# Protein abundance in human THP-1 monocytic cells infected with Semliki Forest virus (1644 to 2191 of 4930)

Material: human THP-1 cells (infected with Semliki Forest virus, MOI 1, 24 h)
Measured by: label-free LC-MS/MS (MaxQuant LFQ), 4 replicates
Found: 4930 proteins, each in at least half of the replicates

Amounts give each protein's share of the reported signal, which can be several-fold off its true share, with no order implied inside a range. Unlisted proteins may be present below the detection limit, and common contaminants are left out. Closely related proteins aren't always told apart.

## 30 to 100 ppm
AAK1 – AP2-associated protein kinase 1
AASDHPPT – L-aminoadipate-semialdehyde dehydrogenase-phosphopantetheinyl transferase
ABI1 – Abl interactor 1
ACOT1/ACOT2 – Acyl-coenzyme A thioesterase 1
AKAP8 – A-kinase anchor protein 8
AKT1 – RAC-alpha serine/threonine-protein kinase
ALAD – Delta-aminolevulinic acid dehydratase
ALDH5A1 – Succinate-semialdehyde dehydrogenase, mitochondrial
ANAPC7 – Anaphase-promoting complex subunit 7
AP2A2 – AP-2 complex subunit alpha-2
APAF1 – Apoptotic protease-activating factor 1
APOBR – Apolipoprotein B receptor
APOOL – MICOS complex subunit MIC27
APPL1 – DCC-interacting protein 13-alpha
AQR – RNA helicase aquarius
ARF4 – ADP-ribosylation factor 4
ARFIP1 – Arfaptin-1
ARID1A – AT-rich interactive domain-containing protein 1A
ARID2 – AT-rich interactive domain-containing protein 2
ARL6IP1 – ADP-ribosylation factor-like protein 6-interacting protein 1
ARL6IP5 – PRA1 family protein 3
ARPC1A – Actin-related protein 2/3 complex subunit 1A
ARSB – Arylsulfatase B
ASCC3 – Activating signal cointegrator 1 complex subunit 3
ASH2L – Set1/Ash2 histone methyltransferase complex subunit ASH2
ASPSCR1 – Tether containing UBX domain for GLUT4
ATAD2 – ATPase family AAA domain-containing protein 2
ATG3 – Ubiquitin-like-conjugating enzyme ATG3
ATG7 – Ubiquitin-like modifier-activating enzyme ATG7
ATOX1 – Copper transport protein ATOX1
ATP13A1 – Endoplasmic reticulum transmembrane helix translocase
ATP5MK – ATP synthase F(0) complex subunit k, mitochondrial
ATP6V0A1 – V-type proton ATPase 116 kDa subunit a 1
ATP6V1D – V-type proton ATPase subunit D
BAX – Apoptosis regulator BAX
BCAT2 – Branched-chain-amino-acid aminotransferase, mitochondrial
BCCIP – BRCA2 and CDKN1A-interacting protein
BCKDHA – 2-oxoisovalerate dehydrogenase subunit alpha, mitochondrial
BCKDK – Branched-chain alpha-ketoacid dehydrogenase kinase
BDH1 – D-beta-hydroxybutyrate dehydrogenase, mitochondrial
BIN2 – Bridging integrator 2
BIRC6 – Dual E2 ubiquitin-conjugating enzyme/E3 ubiquitin-protein ligase BIRC6
BLVRA – Biliverdin reductase A
BLVRB – Flavin reductase (NADPH)
BMS1 – Ribosome biogenesis protein BMS1 homolog
BYSL – Bystin
C1orf50 – Uncharacterized protein C1orf50
CAPZA2 – F-actin-capping protein subunit alpha-2
CARD9 – Caspase recruitment domain-containing protein 9
CARM1 – Histone-arginine methyltransferase CARM1
CASP1 – Caspase-1
CCDC88B – Coiled-coil domain-containing protein 88B
CD2AP – CD2-associated protein
CD44 – CD44 antigen
CD63 – CD63 antigen
CDK2 – Cyclin-dependent kinase 2
CDK5RAP3 – CDK5 regulatory subunit-associated protein 3
CEBPZ – CCAAT/enhancer-binding protein zeta
CENPV – Centromere protein V
CERS2 – Ceramide synthase 2
CHAMP1 – Chromosome alignment-maintaining phosphoprotein 1
CHCHD4 – Mitochondrial intermembrane space import and assembly protein 40
CHMP4A – Charged multivesicular body protein 4a
CHP1 – Calcineurin B homologous protein 1
CISD2 – CDGSH iron-sulfur domain-containing protein 2
CKB – Creatine kinase B-type
CLPB – Mitochondrial disaggregase
CNOT9 – CCR4-NOT transcription complex subunit 9
COA3 – Cytochrome c oxidase assembly factor 3 homolog, mitochondrial
COASY – Bifunctional coenzyme A synthase
COPG2 – Coatomer subunit gamma-2
COPS5 – COP9 signalosome complex subunit 5
COX17 – Cytochrome c oxidase copper chaperone
CPM – Carboxypeptidase M
CSNK1A1 – Casein kinase I isoform alpha
CSNK2A2 – Casein kinase II subunit alpha'
CTNNBL1 – Beta-catenin-like protein 1
CUL3 – Cullin-3
CWF19L1 – CWF19-like protein 1
CZIB – CXXC motif containing zinc binding protein
DAP3 – Small ribosomal subunit protein mS29
DBN1 – Drebrin
DBR1 – Lariat debranching enzyme
DBT – Lipoamide acyltransferase component of branched-chain alpha-keto acid dehydrogenase complex, mitochondrial
DDX23 – Probable ATP-dependent RNA helicase DDX23
DDX3Y – ATP-dependent RNA helicase DDX3Y
DDX41 – Probable ATP-dependent RNA helicase DDX41
DDX50 – ATP-dependent RNA helicase DDX50
DDX54 – ATP-dependent RNA helicase DDX54
DERA – Deoxyribose-phosphate aldolase
DGKZ – Diacylglycerol kinase zeta
DHFR – Dihydrofolate reductase
DHX29 – ATP-dependent RNA helicase DHX29
DNAJC11 – DnaJ homolog subfamily C member 11
DNAJC13 – DnaJ homolog subfamily C member 13
DNAJC21 – DnaJ homolog subfamily C member 21
DNAJC3 – DnaJ homolog subfamily C member 3
DOK3 – Docking protein 3
DPF2 – Zinc finger protein ubi-d4
DSTN – Destrin
DUSP23 – Dual specificity protein phosphatase 23
DUSP3 – Dual specificity protein phosphatase 3
ECHDC1 – Ethylmalonyl-CoA decarboxylase
EDC3 – Enhancer of mRNA-decapping protein 3
EIF2B2 – Translation initiation factor eIF2B subunit beta
EIF4G3 – Eukaryotic translation initiation factor 4 gamma 3
ELMO1 – Engulfment and cell motility protein 1
ELP1 – Elongator complex protein 1
EMG1 – Ribosomal RNA small subunit methyltransferase NEP1
ENY2 – Transcription and mRNA export factor ENY2
EPS15 – Epidermal growth factor receptor substrate 15
EPS15L1 – Epidermal growth factor receptor substrate 15-like 1
ERLIN1 – Erlin-1
ETFDH – Electron transfer flavoprotein-ubiquinone oxidoreductase, mitochondrial
ETHE1 – Persulfide dioxygenase ETHE1, mitochondrial
EWSR1 – RNA-binding protein EWS
EXOSC1 – Exosome complex component CSL4
EXOSC2 – Exosome complex component RRP4
EXOSC9 – Exosome complex component RRP45
EZH2 – Histone-lysine N-methyltransferase EZH2
FAH – Fumarylacetoacetase
FAM107B – Protein FAM107B
FAM50A – Protein FAM50A
FAM98B – Protein FAM98B
FANCI – Fanconi anemia group I protein
FBXO30 – F-box only protein 30
FCER1G – High affinity immunoglobulin epsilon receptor subunit gamma
FDFT1 – Squalene synthase
FIS1 – Mitochondrial fission 1 protein
FMNL1 – Formin-like protein 1
FOXK1 – Forkhead box protein K1
FRG1 – Protein FRG1
FRYL – Protein furry homolog-like
FTH1 – Ferritin heavy chain
FTSJ3 – pre-rRNA 2'-O-ribose RNA methyltransferase FTSJ3
GAK – Cyclin-G-associated kinase
GAMT – Guanidinoacetate N-methyltransferase
GATAD2B – Transcriptional repressor p66-beta
GBF1 – Golgi-specific brefeldin A-resistance guanine nucleotide exchange factor 1
GGCT – Gamma-glutamylcyclotransferase
GIGYF2 – GRB10-interacting GYF protein 2
GLMN – Glomulin
GLS – Glutaminase kidney isoform, mitochondrial
GMIP – GEM-interacting protein
GMPPA – Mannose-1-phosphate guanylyltransferase regulatory subunit alpha
GMPPB – Mannose-1-phosphate guanylyltransferase catalytic subunit beta
GMPR2 – GMP reductase 2
GNAQ/GNA11 – Guanine nucleotide-binding protein G(q) subunit alpha
GNE – Bifunctional UDP-N-acetylglucosamine 2-epimerase/N-acetylmannosamine kinase
GNL2 – Nucleolar GTP-binding protein 2
GOLGA2 – Golgin subfamily A member 2
GOLGA3 – Golgin subfamily A member 3
GORASP2 – Golgi reassembly-stacking protein 2
GPSM1 – G-protein-signaling modulator 1
GPX4 – Phospholipid hydroperoxide glutathione peroxidase GPX4
GRIPAP1 – GRIP1-associated protein 1
GSDMD – Gasdermin-D
GTF2F1 – General transcription factor IIF subunit 1
GTF3C1 – General transcription factor 3C polypeptide 1
GTF3C5 – General transcription factor 3C polypeptide 5
GTPBP1 – GTP-binding protein 1
GYG1 – Glycogenin-1
GYS1 – Glycogen [starch] synthase, muscle
HACD3 – Very-long-chain (3R)-3-hydroxyacyl-CoA dehydratase 3
HDGFL2 – Hepatoma-derived growth factor-related protein 2
HEATR3 – HEAT repeat-containing protein 3
HEBP2 – Heme-binding protein 2
HEXA – Beta-hexosaminidase subunit alpha
HGH1 – Protein HGH1 homolog
HGS – Hepatocyte growth factor-regulated tyrosine kinase substrate
HIBCH – 3-hydroxyisobutyryl-CoA hydrolase, mitochondrial
HK1 – Hexokinase-1
HLA-B – HLA class I histocompatibility antigen, B alpha chain
HMOX2 – Heme oxygenase 2
HNMT – Histamine N-methyltransferase
HNRNPH2 – Heterogeneous nuclear ribonucleoprotein H2
HNRNPLL – Heterogeneous nuclear ribonucleoprotein L-like
HPCAL1 – Hippocalcin-like protein 1
HSPA14 – Heat shock 70 kDa protein 14
HSPA4L – Heat shock 70 kDa protein 4L
HSPBP1 – Hsp70-binding protein 1
IDI1 – Isopentenyl-diphosphate Delta-isomerase 1
IFIT2 – Interferon-induced protein with tetratricopeptide repeats 2
IFT25 – Intraflagellar transport protein 25 homolog
IKBKB – Inhibitor of nuclear factor kappa-B kinase subunit beta
IKBKG – NF-kappa-B essential modulator
INPPL1 – Phosphatidylinositol 3,4,5-trisphosphate 5-phosphatase 2
IQGAP2 – Ras GTPase-activating-like protein IQGAP2
IRF8 – Interferon regulatory factor 8
ISOC2 – Isochorismatase domain-containing protein 2
IST1 – IST1 homolog
ITGA4 – Integrin alpha-4
ITGA5 – Integrin alpha-5
ITPA – Inosine triphosphate pyrophosphatase
IWS1 – Protein IWS1 homolog
JPT1 – Jupiter microtubule associated homolog 1
JPT2 – Jupiter microtubule associated homolog 2
KCNAB2 – Voltage-gated potassium channel subunit beta-2
KGD4 – Alpha-ketoglutarate dehydrogenase component 4
KIF11 – Kinesin-like protein KIF11
KIF2A – Kinesin-like protein KIF2A
KIFC1 – Kinesin-like protein KIFC1
KPNA3 – Importin subunit alpha-4
LAMTOR3 – Ragulator complex protein LAMTOR3
LAMTOR5 – Ragulator complex protein LAMTOR5
LANCL2 – LanC-like protein 2
LARP7 – La-related protein 7
LBR – Delta(14)-sterol reductase LBR
LCP2 – Lymphocyte cytosolic protein 2
LEO1 – RNA polymerase-associated protein LEO1
LIMA1 – LIM domain and actin-binding protein 1
LNPEP – Leucyl-cystinyl aminopeptidase
LRCH4 – Leucine-rich repeat and calponin homology domain-containing protein 4
LSM1 – U6 snRNA-associated Sm-like protein LSm1
LSM14A – Protein LSM14 homolog A
LSM3 – U6 snRNA-associated Sm-like protein LSm3
LSM8 – U6 snRNA-associated Sm-like protein LSm8
LSS – Lanosterol synthase
MAK16 – Protein MAK16 homolog
MAN2A1 – Alpha-mannosidase 2
MANBA – Beta-mannosidase
MAP1S – Microtubule-associated protein 1S
MAP4K4 – Mitogen-activated protein kinase kinase kinase kinase 4
MARCKS – Myristoylated alanine-rich C-kinase substrate
MARK2 – Serine/threonine-protein kinase MARK2
MCFD2 – Multiple coagulation factor deficiency protein 2
MCMBP – Mini-chromosome maintenance complex-binding protein
MDC1 – Mediator of DNA damage checkpoint protein 1
MDN1 – Midasin
MEMO1 – Protein MEMO1
MEPCE – 7SK snRNA methylphosphate capping enzyme
MGAT1 – Alpha-1,3-mannosyl-glycoprotein 2-beta-N-acetylglucosaminyltransferase
MGST3 – Glutathione S-transferase 3, mitochondrial
MIA3 – Transport and Golgi organization protein 1 homolog
MMS19 – MMS19 nucleotide excision repair protein homolog
MMUT – Methylmalonyl-CoA mutase, mitochondrial
MOB1A – MOB kinase activator 1A
MPST – 3-mercaptopyruvate sulfurtransferase
MRE11 – Double-strand break repair protein MRE11
MRI1 – Methylthioribose-1-phosphate isomerase
MRPL10 – Large ribosomal subunit protein uL10m
MRPL13 – Large ribosomal subunit protein uL13m
MRPL21 – Large ribosomal subunit protein bL21m
MRPL22 – Large ribosomal subunit protein uL22m
MRPL28 – Large ribosomal subunit protein bL28m
MRPL3 – Large ribosomal subunit protein uL3m
MRPL38 – Large ribosomal subunit protein mL38
MRPL39 – Large ribosomal subunit protein mL39
MRPL4 – Large ribosomal subunit protein uL4m
MRPL44 – Large ribosomal subunit protein mL44
MRPL45 – Large ribosomal subunit protein mL45
MRPL46 – Large ribosomal subunit protein mL46
MRPL47 – Large ribosomal subunit protein uL29m
MRPL48 – Large ribosomal subunit protein mL48
MRPL50 – Large ribosomal subunit protein mL50
MRPL9 – Large ribosomal subunit protein bL9m
MRPS18A – Large ribosomal subunit protein mL66
MRPS22 – Small ribosomal subunit protein mS22
MRPS23 – Small ribosomal subunit protein mS23
MRPS27 – Small ribosomal subunit protein mS27
MRPS34 – Small ribosomal subunit protein mS34
MRPS5 – Small ribosomal subunit protein uS5m
MRPS7 – Small ribosomal subunit protein uS7m
MRPS9 – Small ribosomal subunit protein uS9m
MRRF – Ribosome-recycling factor, mitochondrial
MTOR – Serine/threonine-protein kinase mTOR
MTX2 – Metaxin-2
MX2 – Interferon-induced GTP-binding protein Mx2
MYCBP2 – E3 ubiquitin-protein ligase MYCBP2
NAMPT – Nicotinamide phosphoribosyltransferase
NCAPD3 – Condensin-2 complex subunit D3
NCF4 – Neutrophil cytosol factor 4
NCOA5 – Nuclear receptor coactivator 5
NCSTN – Nicastrin
NDUFA13 – NADH dehydrogenase [ubiquinone] 1 alpha subcomplex subunit 13
NDUFB11 – NADH dehydrogenase [ubiquinone] 1 beta subcomplex subunit 11, mitochondrial
NDUFB6 – NADH dehydrogenase [ubiquinone] 1 beta subcomplex subunit 6
NDUFC2/NDUFC2-KCTD14 – NADH dehydrogenase [ubiquinone] 1 subunit C2
NDUFS5 – NADH dehydrogenase [ubiquinone] iron-sulfur protein 5
NDUFS6 – NADH dehydrogenase [ubiquinone] iron-sulfur protein 6, mitochondrial
NDUFV2 – NADH dehydrogenase [ubiquinone] flavoprotein 2, mitochondrial
NEDD8 – Ubiquitin-like protein NEDD8
NEK9 – Serine/threonine-protein kinase Nek9
NELFA – Negative elongation factor A
NELFB – Negative elongation factor B
NFKB1 – Nuclear factor NF-kappa-B p105 subunit
NHERF1 – Na(+)/H(+) exchange regulatory cofactor NHE-RF1
NHLRC2 – NHL repeat-containing protein 2
NIFK – MKI67 FHA domain-interacting nucleolar phosphoprotein
NKRF – NF-kappa-B-repressing factor
NOB1 – RNA-binding protein NOB1
NOC4L – Nucleolar complex protein 4 homolog
NOL6 – Nucleolar protein 6
NOL9 – Polynucleotide 5'-hydroxyl-kinase NOL9
NPC2 – NPC intracellular cholesterol transporter 2
NPLOC4 – Nuclear protein localization protein 4 homolog
NQO1 – NAD(P)H dehydrogenase [quinone] 1
NRAS – GTPase NRas
NSDHL – Sterol-4-alpha-carboxylate 3-dehydrogenase, decarboxylating
NT5DC1 – 5'-nucleotidase domain-containing protein 1
NUBP2 – Cytosolic Fe-S cluster assembly factor NUBP2
NUCB1 – Nucleobindin-1
NUFIP2 – FMR1-interacting protein NUFIP2
NUP153 – Nuclear pore complex protein Nup153
NUP35 – Nucleoporin NUP35
NUP37 – Nucleoporin Nup37
NUP43 – Nucleoporin Nup43
OGFR – Opioid growth factor receptor
OSBPL8 – Oxysterol-binding protein-related protein 8
OSGEP – tRNA N6-adenosine threonylcarbamoyltransferase
OTULIN – Ubiquitin thioesterase otulin
OXSR1 – Serine/threonine-protein kinase OSR1
P4HA1 – Prolyl 4-hydroxylase subunit alpha-1
PAFAH1B2 – Platelet-activating factor acetylhydrolase IB subunit alpha2
PARN – Poly(A)-specific ribonuclease PARN
PBDC1 – Protein PBDC1
PBK – Lymphokine-activated killer T-cell-originated protein kinase
PBRM1 – Protein polybromo-1
PCYOX1L – Prenylcysteine oxidase 1-like
PCYT2 – Ethanolamine-phosphate cytidylyltransferase
PDCD10 – Programmed cell death protein 10
PDE12 – 2',5'-phosphodiesterase 12
PDHX – Pyruvate dehydrogenase protein X component, mitochondrial
PDIA5 – Protein disulfide-isomerase A5
PDXDC1 – Pyridoxal-dependent decarboxylase domain-containing protein 1
PFDN1 – Prefoldin subunit 1
PFDN5 – Prefoldin subunit 5
PFKM – ATP-dependent 6-phosphofructokinase, muscle type
PIK3AP1 – Phosphoinositide 3-kinase adapter protein 1
PIP4K2A – Phosphatidylinositol 5-phosphate 4-kinase type-2 alpha
PLPBP – Pyridoxal phosphate homeostasis protein
PMVK – Phosphomevalonate kinase
PNO1 – RNA-binding protein PNO1
POFUT1 – GDP-fucose protein O-fucosyltransferase 1
POLA1 – DNA polymerase alpha catalytic subunit
POLD2 – DNA polymerase delta subunit 2
POLDIP3 – Polymerase delta-interacting protein 3
POLR1A – DNA-directed RNA polymerase I subunit RPA1
POLR1C – DNA-directed RNA polymerases I and III subunit RPAC1
POLR2A – DNA-directed RNA polymerase II subunit RPB1
POLR2E – DNA-directed RNA polymerases I, II, and III subunit RPABC1
POLR2H – DNA-directed RNA polymerases I, II, and III subunit RPABC3
PPIG – Peptidyl-prolyl cis-trans isomerase G
PPIL1 – Peptidyl-prolyl cis-trans isomerase-like 1
PPIP5K2 – Inositol hexakisphosphate and diphosphoinositol-pentakisphosphate kinase 2
PPM1F – Protein phosphatase 1F
PPP1CB – Serine/threonine-protein phosphatase PP1-beta catalytic subunit
PPP1CC – Serine/threonine-protein phosphatase PP1-gamma catalytic subunit
PPP1R7 – Protein phosphatase 1 regulatory subunit 7
PPP1R8 – Nuclear inhibitor of protein phosphatase 1
PPP4R2 – Serine/threonine-protein phosphatase 4 regulatory subunit 2
PRKACB – cAMP-dependent protein kinase catalytic subunit beta
PRKAR1A – cAMP-dependent protein kinase type I-alpha regulatory subunit
PRP4K – Serine/threonine-protein kinase PRP4 homolog
PRPF31 – U4/U6 small nuclear ribonucleoprotein Prp31
PRPF38A – Pre-mRNA-splicing factor 38A
PRPF38B – Pre-mRNA-splicing factor 38B
PRPSAP1 – Phosphoribosyl pyrophosphate synthase-associated protein 1
PRRC1 – Protein PRRC1
PRTN3 – Myeloblastin
PSMD9 – 26S proteasome non-ATPase regulatory subunit 9
PSMG1 – Proteasome assembly chaperone 1
PTCD3 – Small ribosomal subunit protein mS39
PTER – N-acetyltaurine hydrolase
PTPN12 – Tyrosine-protein phosphatase non-receptor type 12
PTPRF – Receptor-type tyrosine-protein phosphatase F
PTRH2 – Peptidyl-tRNA hydrolase 2, mitochondrial
PUM1 – Pumilio homolog 1
PUM3 – Pumilio homolog 3
PWP1 – Periodic tryptophan protein 1 homolog
PWP2 – Periodic tryptophan protein 2 homolog
PYM1 – Partner of Y14 and mago
QKI – KH domain-containing RNA-binding protein QKI
RAB18 – Ras-related protein Rab-18
RAB35 – Ras-related protein Rab-35
RAB8A – Ras-related protein Rab-8A
RABGGTA – Geranylgeranyl transferase type-2 subunit alpha
RANBP3 – Ran-binding protein 3
RANBP9 – Ran-binding protein 9
RB1 – Retinoblastoma-associated protein
RBL1 – Retinoblastoma-like protein 1
RBM12B – RNA-binding protein 12B
RBM17 – Splicing factor 45
RBM22 – Pre-mRNA-splicing factor RBM22
RBM28 – RNA-binding protein 28
RBX1 – E3 ubiquitin-protein ligase RBX1
RDX – Radixin
RECQL – ATP-dependent DNA helicase Q1
REPS1 – RalBP1-associated Eps domain-containing protein 1
RER1 – Protein RER1
RET – Proto-oncogene tyrosine-protein kinase receptor Ret
RFC2 – Replication factor C subunit 2
RHEB – GTP-binding protein Rheb
RHOT2 – Mitochondrial Rho GTPase 2
RICTOR – Rapamycin-insensitive companion of mTOR
RIF1 – Telomere-associated protein RIF1
RIGI – Antiviral innate immune response receptor RIG-I
RMDN1 – Regulator of microtubule dynamics protein 1
RNF20 – E3 ubiquitin-protein ligase BRE1A
RNF213 – E3 ubiquitin-protein ligase RNF213
RO60 – RNA-binding protein RO60
ROMO1 – Reactive oxygen species modulator 1
RP2 – Protein XRP2
RPAP3 – RNA polymerase II-associated protein 3
RPE – Ribulose-phosphate 3-epimerase
RPL26L1 – Ribosomal protein uL24-like
RPL37 – Large ribosomal subunit protein eL37
RPP30 – Ribonuclease P protein subunit p30
RPRD1B – Regulation of nuclear pre-mRNA domain-containing protein 1B
RPRD2 – Regulation of nuclear pre-mRNA domain-containing protein 2
RPS6KA3 – Ribosomal protein S6 kinase alpha-3
RREB1 – Ras-responsive element-binding protein 1
RRP1 – Ribosomal RNA processing protein 1 homolog A
RRP1B – Ribosomal RNA processing protein 1 homolog B
RRP8 – Ribosomal RNA-processing protein 8
RRP9 – U3 small nucleolar RNA-interacting protein 2
RSU1 – Ras suppressor protein 1
RTF1 – RNA polymerase-associated protein RTF1 homolog
S100A10 – Protein S100-A10
SARS2 – Serine--tRNA ligase, mitochondrial
SATB2 – DNA-binding protein SATB2
SBDS – Ribosome maturation protein SBDS
SCAF4 – SR-related and CTD-associated factor 4
SCFD1 – Sec1 family domain-containing protein 1
SCO1 – Protein SCO1 homolog, mitochondrial
SCO2 – Protein SCO2 homolog, mitochondrial
SCRIB – Protein scribble homolog
SCYL1 – N-terminal kinase-like protein
SDF4 – 45 kDa calcium-binding protein
SEL1L – Protein sel-1 homolog 1
SEPTIN6 – Septin-6
SEPTIN9 – Septin-9
SERPINB10 – Serpin B10
SERPINB6 – Serpin B6
SETD3 – Actin-histidine N-methyltransferase
SHMT1 – Serine hydroxymethyltransferase, cytosolic
SHTN1 – Shootin-1
SIN3A – Paired amphipathic helix protein Sin3a
SIPA1 – Signal-induced proliferation-associated protein 1
SKIC2 – Superkiller complex protein 2
SKIC3 – Superkiller complex protein 3
SKIC8 – Superkiller complex protein 8
SLC25A19 – Mitochondrial thiamine pyrophosphate carrier
SLC25A22 – Mitochondrial glutamate carrier 1
SLC35A4 – SLC35A4 upstream open reading frame protein
SMAP – Small acidic protein
SMARCA2 – SWI/SNF-related matrix-associated actin-dependent regulator of chromatin subfamily A member 2
SMARCE1 – SWI/SNF-related matrix-associated actin-dependent regulator of chromatin subfamily E member 1
SNAP23 – Synaptosomal-associated protein 23
SNX27 – Sorting nexin-27
SNX6 – Sorting nexin-6
SPCS2 – Signal peptidase complex subunit 2
SPR – Sepiapterin reductase
SRSF11 – Serine/arginine-rich splicing factor 11
STAG2 – Cohesin subunit SA-2
STAT6 – Signal transducer and activator of transcription 6
STK26 – Serine/threonine-protein kinase 26
STK4 – Serine/threonine-protein kinase 4
STOM – Stomatin
STRBP – Spermatid perinuclear RNA-binding protein
STX4 – Syntaxin-4
SUN2 – SUN domain-containing protein 2
SUZ12 – Polycomb protein SUZ12
SWAP70 – Switch-associated protein 70
SYPL1 – Synaptophysin-like protein 1
TAPBP – Tapasin
TBCB – Tubulin-folding cofactor B
TBCD – Tubulin-specific chaperone D
TBRG4 – FAST kinase domain-containing protein 4
TCIRG1 – V-type proton ATPase 116 kDa subunit a 3
TELO2 – Telomere length regulation protein TEL2 homolog
THBS1 – Thrombospondin-1
THOC1 – THO complex subunit 1
THOC5 – THO complex subunit 5
THUMPD1 – THUMP domain-containing protein 1
TMCO1 – Calcium load-activated calcium channel
TMED2 – Transmembrane emp24 domain-containing protein 2
TMED5 – Transmembrane emp24 domain-containing protein 5
TMEM43 – Transmembrane protein 43
TNPO3 – Transportin-3
TNS3 – Tensin-3
TOE1 – Target of EGR1 protein 1
TOMM34 – Mitochondrial import receptor subunit TOM34
TOMM6 – Mitochondrial import receptor subunit TOM6 homolog
TOMM7 – Mitochondrial import receptor subunit TOM7 homolog
TPD52 – Tumor protein D52
TRA2A – Transformer-2 protein homolog alpha
TRAPPC8 – Trafficking protein particle complex subunit 8
TRIM21 – E3 ubiquitin-protein ligase TRIM21
TRIP6 – Thyroid receptor-interacting protein 6
TRMT2A – tRNA (uracil-5-)-methyltransferase homolog A
TRRAP – Transformation/transcription domain-associated protein
TSNAX – Translin-associated protein X
TSR1 – Pre-rRNA-processing protein TSR1 homolog
TUBA4A – Tubulin alpha-4A chain
TUBGCP3 – Gamma-tubulin complex component 3
TXLNA – Alpha-taxilin
TXN2 – Thioredoxin, mitochondrial
TXNRD2 – Thioredoxin reductase 2, mitochondrial
TYMS – Thymidylate synthase
UAP1L1 – UDP-N-acetylhexosamine pyrophosphorylase-like protein 1
UBLCP1 – Ubiquitin-like domain-containing CTD phosphatase 1
UBR5 – E3 ubiquitin-protein ligase UBR5
UBR7 – Putative E3 ubiquitin-protein ligase UBR7
UCK2 – Uridine-cytidine kinase 2
UGDH – UDP-glucose 6-dehydrogenase
USP47 – Ubiquitin carboxyl-terminal hydrolase 47
USP9X – Ubiquitin carboxyl-terminal hydrolase 9X
UTP15 – U3 small nucleolar RNA-associated protein 15 homolog
UTP18 – U3 small nucleolar RNA-associated protein 18 homolog
UTP20 – Small subunit processome component 20 homolog
UTP4 – U3 small nucleolar RNA-associated protein 4 homolog
UTRN – Utrophin
VAT1L – Synaptic vesicle membrane protein VAT-1 homolog-like
VAV3 – Guanine nucleotide exchange factor VAV3
VCPIP1 – Deubiquitinating protein VCPIP1
VNN1 – Pantetheinase
VPS26B – Vacuolar protein sorting-associated protein 26B
VPS36 – Vacuolar protein-sorting-associated protein 36
VPS37A – Vacuolar protein sorting-associated protein 37A
WAPL – Wings apart-like protein homolog
WAS – Actin nucleation-promoting factor WAS
WBP11 – WW domain-binding protein 11
WDFY4 – WD repeat- and FYVE domain-containing protein 4
WDHD1 – WD repeat and HMG-box DNA-binding protein 1
WDR18 – WD repeat-containing protein 18
WDR26 – WD repeat-containing protein 26
WDR91 – WD repeat-containing protein 91
WNK1 – Serine/threonine-protein kinase WNK1
XPOT – Exportin-T
XRCC4 – DNA repair protein XRCC4
YARS2 – Tyrosine--tRNA ligase, mitochondrial
YLPM1 – YLP motif-containing protein 1
YTHDF2 – YTH domain-containing family protein 2
YY1 – Transcriptional repressor protein YY1
ZC3H11A – Zinc finger CCCH domain-containing protein 11A
ZC3H14 – Zinc finger CCCH domain-containing protein 14
ZC3H18 – Zinc finger CCCH domain-containing protein 18
ZC3H4 – Zinc finger CCCH domain-containing protein 4
ZEB2 – Zinc finger E-box-binding homeobox 2
ZFP91 – E3 ubiquitin-protein ligase ZFP91
ZMYM3 – Zinc finger MYM-type protein 3
ZNF326 – DBIRD complex subunit ZNF326
ZNF598 – E3 ubiquitin-protein ligase ZNF598
ZNF638 – Zinc finger protein 638
ZPR1 – Zinc finger protein ZPR1
ZRANB2 – Zinc finger Ran-binding domain-containing protein 2
ZW10 – Centromere/kinetochore protein zw10 homolog